**Drosophila melanogaster Vps15 – Vacuolar protein sorting 15, isoform A**

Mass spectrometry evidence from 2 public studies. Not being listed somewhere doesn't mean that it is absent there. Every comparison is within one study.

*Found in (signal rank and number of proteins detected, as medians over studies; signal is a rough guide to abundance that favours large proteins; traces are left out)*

prepupa: rank 2600 of 6900 (1 study)
larva: rank 2500 of 5000 (1 study)

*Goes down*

whole third instar Drosophila melanogaster larvae | heterozygous dilp1 mutation vs mtDNA mutator alone | 2-fold (n=4)